**Proteome of mouse E12.5 embryonic cortical cell cultures after one day in vitro (rows 1–219 of 1098)**

Cerebral cortices were taken from mouse embryos at embryonic day 12.5, when the cortex consists largely of progenitors that give rise to early-born, deep-layer neurons. The cells were dissociated and grown for one day in serum-free Neurobasal medium with B-27. They were then pulsed briefly with puromycin, which labels newly made polypeptides, and lysed in a mild detergent buffer. This is the total lysate that served as input for a pull-down of puromycin-labelled nascent proteins.

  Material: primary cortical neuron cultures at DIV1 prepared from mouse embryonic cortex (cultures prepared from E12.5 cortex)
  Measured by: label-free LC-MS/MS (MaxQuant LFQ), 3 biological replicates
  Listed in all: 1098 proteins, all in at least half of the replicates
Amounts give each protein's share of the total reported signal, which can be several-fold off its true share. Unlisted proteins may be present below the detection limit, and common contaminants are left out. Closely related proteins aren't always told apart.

rank	gene	description	abundance (%)	found in
1	Hist1h2ap/Hist1h2ao/Hist1h2an/…	Histone H2A type 1-P	12	3/3
2	Actg1	Actin, cytoplasmic 2	3.6	3/3
3	H2bc4/H2bc9/H2bc18/…	Histone H2B type 1-C/E/G	2.8	3/3
4	Tuba1a/Tuba3a	Tubulin alpha-1A chain	2.2	3/3
5	Tubb5	Tubulin beta-5 chain	1.9	3/3
6	Vim	Vimentin	1.3	3/3
7	H4c1	Histone H4	1.2	3/3
8	H1-2	Histone H1.2	0.96	3/3
9	H1-4	Histone H1.4	0.91	3/3
10	Hnrnpa1	Heterogeneous nuclear ribonucleoprotein A1	0.87	3/3
11	Ppia	Peptidyl-prolyl cis-trans isomerase A	0.86	3/3
12	Ybx1	Y-box-binding protein 1	0.84	3/3
13	Npm1	Nucleophosmin	0.83	3/3
14	Srsf3	Serine/arginine-rich splicing factor 3	0.83	3/3
15	H1-3	Histone H1.3	0.82	3/3
16	Stmn1	Stathmin	0.73	3/3
17	Tubb4b	Tubulin beta-4B chain	0.71	3/3
18	Lmnb1	Lamin-B1	0.69	3/3
19	Hspa8	Heat shock cognate 71 kDa protein	0.68	3/3
20	Hnrnpa2b1	Heterogeneous nuclear ribonucleoproteins A2/B1	0.67	3/3
21	Cse1l	Exportin-2	0.67	3/3
22	Ckb	Creatine kinase B-type	0.64	3/3
23	Rbm3	RNA-binding protein 3	0.64	3/3
24	Hnrnpu	Heterogeneous nuclear ribonucleoprotein U	0.62	3/3
25	Hnrnpk	Heterogeneous nuclear ribonucleoprotein K	0.62	3/3
26	Eef1a1	Elongation factor 1-alpha 1	0.6	3/3
27	Rps28	Small ribosomal subunit protein eS28	0.59	3/3
28	Tubb2b	Tubulin beta-2B chain	0.58	3/3
29	Ywhaz	14-3-3 protein zeta/delta	0.58	3/3
30	Sfpq	Splicing factor, proline- and glutamine-rich	0.55	3/3
31	Dpysl2	Dihydropyrimidinase-related protein 2	0.53	3/3
32	Hspe1	10 kDa heat shock protein, mitochondrial	0.53	3/3
33	Gnl1	Guanine nucleotide-binding protein-like 1	0.52	3/3
34	Atp5f1a	ATP synthase F(1) complex subunit alpha, mitochondrial	0.51	3/3
35	Srsf2	Serine/arginine-rich splicing factor 2	0.5	3/3
36	Ncl	Nucleolin	0.48	3/3
37	Hsp90ab1	Heat shock protein HSP 90-beta	0.48	3/3
38	H1-5	Histone H1.5	0.48	3/3
39	Gapdh	Glyceraldehyde-3-phosphate dehydrogenase	0.48	3/3
40	Srsf5	Serine/arginine-rich splicing factor 5	0.46	3/3
41	Nono	Non-POU domain-containing octamer-binding protein	0.45	3/3
42	Srsf7	Serine/arginine-rich splicing factor 7	0.45	3/3
43	Hnrnpm	Heterogeneous nuclear ribonucleoprotein M	0.44	3/3
44	Srsf1	Serine/arginine-rich splicing factor 1	0.44	3/3
45	Pebp1	Phosphatidylethanolamine-binding protein 1	0.44	3/3
46	Cfl1	Cofilin-1	0.41	3/3
47	Tpm3	Tropomyosin 3, gamma	0.4	3/3
48	Atp5f1b	ATP synthase F(1) complex catalytic subunit beta, mitochondrial	0.4	3/3
49	Fus	RNA-binding protein FUS	0.38	3/3
50	Psip1	PC4 and SFRS1-interacting protein	0.35	3/3
51	Hspa5	Endoplasmic reticulum chaperone BiP	0.34	3/3
52	Rplp2	Large ribosomal subunit protein P2	0.33	3/3
53	Hnrnpab	Heterogeneous nuclear ribonucleoprotein A/B	0.33	3/3
54	Hspa9	Stress-70 protein, mitochondrial	0.32	3/3
55	Prdx2	Peroxiredoxin-2	0.31	3/3
56	Ywhae	14-3-3 protein epsilon	0.31	3/3
57	Eef1d	Elongation factor 1-delta	0.31	3/3
58	Tmpo	Lamina-associated polypeptide 2, isoforms beta/delta/epsilon/gamma	0.31	3/3
59	H1-1	Histone H1.1	0.31	3/3
60	Pkm	Pyruvate kinase PKM	0.31	3/3
61	Rps27a/Ubb/Ubc	Ubiquitin-ribosomal protein eS31 fusion protein	0.3	3/3
62	Set	Protein SET	0.3	3/3
63	Hspd1	60 kDa heat shock protein, mitochondrial	0.3	3/3
64	Eno1	Alpha-enolase	0.29	3/3
65	Myl12b	Myosin regulatory light chain 12B	0.29	3/3
66	Hnrnpa3	Heterogeneous nuclear ribonucleoprotein A3	0.28	3/3
67	Cbx3	Chromobox protein homolog 3	0.28	3/3
68	Nme2	Nucleoside diphosphate kinase B	0.27	3/3
69	Fubp1	Far upstream element-binding protein 1	0.27	3/3
70	Prdx1	Peroxiredoxin-1	0.26	3/3
71	Rpsa	Small ribosomal subunit protein uS2	0.25	3/3
72	Eif4h	Eukaryotic translation initiation factor 4H	0.25	3/3
73	Hmgb1	High mobility group protein B1	0.25	3/3
74	Nes	Nestin	0.25	3/3
75	Cyb5b	Cytochrome b5 type B	0.25	3/3
76	Ubqln1	Ubiquilin-1	0.25	3/3
77	Hnrnpd	Heterogeneous nuclear ribonucleoprotein D0	0.24	3/3
78	Rps10	Small ribosomal subunit protein eS10	0.24	3/3
79	Serpinh1	Serpin H1	0.23	3/3
80	Sub1	Activated RNA polymerase II transcriptional coactivator p15	0.23	3/3
81	Ywhaq	14-3-3 protein theta	0.23	3/3
82	Khsrp	Far upstream element-binding protein 2	0.23	3/3
83	Fau	Ubiquitin-like FUBI-ribosomal protein eS30 fusion protein	0.22	3/3
84	Canx	Calnexin	0.22	3/3
85	Trim28	Transcription intermediary factor 1-beta	0.21	3/3
86	Vcp	Transitional endoplasmic reticulum ATPase	0.21	3/3
87	Flna	Filamin-A	0.21	3/3
88	H2az2/H2az1	Histone H2A.V	0.21	3/3
89	Map1b	Microtubule-associated protein 1B	0.21	3/3
90	Dbn1	Drebrin	0.21	3/3
91	Rbm8a	RNA-binding protein 8A	0.2	3/3
92	Hmgb2	High mobility group protein B2	0.2	3/3
93	Alyref	THO complex subunit 4	0.2	3/3
94	Fkbp3	Peptidyl-prolyl cis-trans isomerase FKBP3	0.2	3/3
95	Ube2n	Ubiquitin-conjugating enzyme E2 N	0.2	3/3
96	Prdx4	Peroxiredoxin-4	0.2	3/3
97	Pdia3	Protein disulfide-isomerase A3	0.2	3/3
98	Tardbp	TAR DNA-binding protein 43	0.19	3/3
99	Eif4a1/Eif4a2	Eukaryotic initiation factor 4A-I	0.19	3/3
100	Srsf10	Serine/arginine-rich splicing factor 10	0.19	3/3
101	Actb	Actin, cytoplasmic 1	0.19	3/3
102	Caprin1	Caprin-1	0.19	3/3
103	Tbca	Tubulin-specific chaperone A	0.18	3/3
104	Rps21	Small ribosomal subunit protein eS21	0.18	3/3
105	Matr3	Matrin-3	0.18	3/3
106	Lamc1	Laminin subunit gamma-1	0.18	3/3
107	Ubqln2	Ubiquilin-2	0.18	3/3
108	Rps14	Small ribosomal subunit protein uS11	0.17	3/3
109	Nsfl1c	NSFL1 cofactor p47	0.17	3/3
110	Myh10	Myosin-10	0.17	3/3
111	Eef2	Elongation factor 2	0.17	3/3
112	Sarnp	SAP domain-containing ribonucleoprotein	0.16	3/3
113	Cdv3	Protein CDV3	0.16	3/3
114	Tpt1	Translationally-controlled tumor protein	0.16	3/3
115	Ppp1r14b	Protein phosphatase 1 regulatory subunit 14B	0.16	3/3
116	Dpysl3	Dihydropyrimidinase-related protein 3	0.16	3/3
117	Nasp	Nuclear autoantigenic sperm protein	0.16	3/3
118	Rps3	Small ribosomal subunit protein uS3	0.16	3/3
119	Pgam1	Phosphoglycerate mutase 1	0.16	3/3
120	Ywhag	14-3-3 protein gamma	0.16	3/3
121	Ranbp1	Ran-specific GTPase-activating protein	0.16	3/3
122	Cct3	T-complex protein 1 subunit gamma	0.16	3/3
123	Hsp90b1	Endoplasmin	0.15	3/3
124	Rps25	Small ribosomal subunit protein eS25	0.15	3/3
125	Cox5a	Cytochrome c oxidase subunit 5A, mitochondrial	0.15	3/3
126	Pcbp1	Poly(rC)-binding protein 1	0.15	3/3
127	Srrm2	Serine/arginine repetitive matrix protein 2	0.14	3/3
128	Ddx17	Probable ATP-dependent RNA helicase DDX17	0.14	3/3
129	Ftl1	Ferritin light chain 1	0.14	3/3
130	Mif	Macrophage migration inhibitory factor	0.14	3/3
131	Fabp7	Fatty acid-binding protein, brain	0.14	3/3
132	Tuba1b/Tuba4a	Tubulin alpha-1B chain	0.13	3/3
133	Pgrmc1	Membrane-associated progesterone receptor component 1	0.13	3/3
134	Hnrnpc	Heterogeneous nuclear ribonucleoproteins C1/C2	0.13	3/3
135	Rpl6	Large ribosomal subunit protein eL6	0.13	3/3
136	Hmgb3	High mobility group protein B3	0.13	3/3
137	Fkbp1a	Peptidyl-prolyl cis-trans isomerase FKBP1A	0.13	3/3
138	Uchl1	Ubiquitin carboxyl-terminal hydrolase isozyme L1	0.13	3/3
139	Tkt	Transketolase	0.13	3/3
140	Rbmxl1	RNA binding motif protein, X-linked-like-1	0.13	3/3
141	Map2	Microtubule-associated protein 2	0.13	3/3
142	Eef1b	Elongation factor 1-beta	0.13	3/3
143	Erh	Enhancer of rudimentary homolog	0.13	3/3
144	Atp5pd	ATP synthase peripheral stalk subunit d, mitochondrial	0.13	3/3
145	Tpm3-rs7	Tropomyosin 3, related sequence 7	0.13	3/3
146	Arhgdia	Rho GDP-dissociation inhibitor 1	0.13	3/3
147	Sf3b2	Splicing factor 3B subunit 2	0.12	3/3
148	Rpl23a	Large ribosomal subunit protein uL23	0.12	3/3
149	Thrap3	Thyroid hormone receptor-associated protein 3	0.12	3/3
150	Ddx5	Probable ATP-dependent RNA helicase DDX5	0.12	3/3
151	Ywhab	14-3-3 protein beta/alpha	0.12	3/3
152	Marcks	Myristoylated alanine-rich C-kinase substrate	0.12	3/3
153	Prdx6	Peroxiredoxin-6	0.12	3/3
154	Snrnp70	U1 small nuclear ribonucleoprotein 70 kDa	0.12	3/3
155	Tra2b	Transformer-2 protein homolog beta	0.12	3/3
156	Cct8	T-complex protein 1 subunit theta	0.11	3/3
157	P4hb	Protein disulfide-isomerase	0.11	3/3
158	Rplp1	Large ribosomal subunit protein P1	0.11	3/3
159	Uqcrfs1	Cytochrome b-c1 complex subunit Rieske, mitochondrial	0.11	3/3
160	Ywhah	14-3-3 protein eta	0.11	3/3
161	Hnrnph1	Heterogeneous nuclear ribonucleoprotein H	0.11	3/3
162	Prkcsh	Glucosidase 2 subunit beta	0.11	3/3
163	Tmsb10	Thymosin beta-10	0.11	3/3
164	Stip1	Stress-induced-phosphoprotein 1	0.11	3/3
165	Cct2	T-complex protein 1 subunit beta	0.11	3/3
166	Hdgf	Hepatoma-derived growth factor	0.11	3/3
167	Jpt1	Jupiter microtubule associated homolog 1	0.11	3/3
168	Hint1	Adenosine 5'-monophosphoramidase HINT1	0.11	3/3
169	Calr	Calreticulin	0.11	3/3
170	Pabpn1	Polyadenylate-binding protein 2	0.11	3/3
171	Sf1	Splicing factor 1	0.1	3/3
172	Serbp1	SERPINE1 mRNA-binding protein 1	0.1	3/3
173	Eif4b	Eukaryotic translation initiation factor 4B	0.1	3/3
174	Hnrnpr	Heterogeneous nuclear ribonucleoprotein Q	0.1	3/3
175	Pspc1	Paraspeckle component 1	0.1	3/3
176	Myh9	Myosin-9	0.099	3/3
177	Dynlrb1	Dynein light chain roadblock-type 1	0.098	3/3
178	Numa1	Nuclear mitotic apparatus protein 1	0.098	3/3
179	Cnpy2	Protein canopy homolog 2	0.097	3/3
180	Hist2h2aa1/H2ac20	Histone H2A type 2-A	0.095	3/3
181	Eif5a	Eukaryotic translation initiation factor 5A-1	0.095	3/3
182	Hspa4	Heat shock 70 kDa protein 4	0.095	3/3
183	Uba1	Ubiquitin-like modifier-activating enzyme 1	0.094	3/3
184	Rnps1	RNA-binding protein with serine-rich domain 1	0.093	3/3
185	Lsm3	U6 snRNA-associated Sm-like protein LSm3	0.093	3/3
186	Ewsr1	RNA-binding protein EWS	0.09	3/3
187	Hnrnpl	Heterogeneous nuclear ribonucleoprotein L	0.088	3/3
188	Rpl13	Large ribosomal subunit protein eL13	0.088	3/3
189	Naca	Nascent polypeptide-associated complex subunit alpha	0.088	3/3
190	Phgdh	D-3-phosphoglycerate dehydrogenase	0.088	3/3
191	Trmt112	Multifunctional methyltransferase subunit TRM112-like protein	0.088	3/3
192	Rps20	Small ribosomal subunit protein uS10	0.088	3/3
193	Mcm2	DNA replication licensing factor MCM2	0.087	3/3
194	Dync1i2	Cytoplasmic dynein 1 intermediate chain 2	0.087	3/3
195	Anp32a	Acidic leucine-rich nuclear phosphoprotein 32 family member A	0.087	3/3
196	Eif4g1	Eukaryotic translation initiation factor 4 gamma 1	0.086	3/3
197	G3bp1	Ras GTPase-activating protein-binding protein 1	0.086	3/3
198	Gdi2	Rab GDP dissociation inhibitor beta	0.086	3/3
199	Rps19	Small ribosomal subunit protein eS19	0.085	3/3
200	Clta	Clathrin light chain A	0.085	3/3
201	Lama1	Laminin subunit alpha-1	0.084	3/3
202	Hnrnpdl	Heterogeneous nuclear ribonucleoprotein D-like	0.084	3/3
203	Calm3/Calm2/Calm1	Calmodulin-3	0.083	2/3
204	Hmga1	High mobility group protein HMG-I/HMG-Y	0.082	3/3
205	Cbx5	Chromobox protein homolog 5	0.082	3/3
206	Ruvbl2	RuvB-like 2	0.082	3/3
207	Rbm25	RNA-binding protein 25	0.08	3/3
208	Pdia6	Protein disulfide-isomerase A6	0.08	3/3
209	Rtn4	Reticulon-4	0.08	3/3
210	Myl6	Myosin light polypeptide 6	0.079	3/3
211	Kif5c	Kinesin heavy chain isoform 5C	0.078	3/3
212	Fabp5	Fatty acid-binding protein 5	0.077	3/3
213	Ak2	Adenylate kinase 2, mitochondrial	0.077	3/3
214	Rpl21	Large ribosomal subunit protein eL21	0.076	3/3
215	Pdcd5	Programmed cell death protein 5	0.076	3/3
216	Rpl8	Large ribosomal subunit protein uL2	0.076	3/3
217	Top1	DNA topoisomerase 1	0.076	3/3
218	Nap1l1	Nucleosome assembly protein 1-like 1	0.075	3/3
219	Lrrc59	Leucine-rich repeat-containing protein 59	0.075	3/3

Histones, cytoplasmic actin and tubulins lead the list, followed by many hnRNPs and SR splicing factors, as expected for a nucleus-rich population of dividing cells. Vimentin, a marker of radial glial progenitors, ranks high, and stathmin and Dpysl2 point to young differentiating neurons. The lysate was cleared by centrifugation, so insoluble material may be under-represented.